DLST – Dihydrolipoyllysine-residue succinyltransferase component of 2-oxoglutarate dehydrogenase complex, mitochondrial in Oryctolagus cuniculus

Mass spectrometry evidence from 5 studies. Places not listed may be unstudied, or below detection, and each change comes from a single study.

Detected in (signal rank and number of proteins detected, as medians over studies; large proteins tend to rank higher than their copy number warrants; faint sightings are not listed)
• heart left ventricle: rank 120 of 4300 (1 study)
• liver: rank 360 of 800 (2 studies, 350 to 380)

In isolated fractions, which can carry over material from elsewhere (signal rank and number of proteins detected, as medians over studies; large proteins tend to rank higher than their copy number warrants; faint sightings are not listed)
• brain, extracellular vesicles: rank 160 of 1600 (1 study)
• sperm, membranes: rank 160 of 680 (1 study)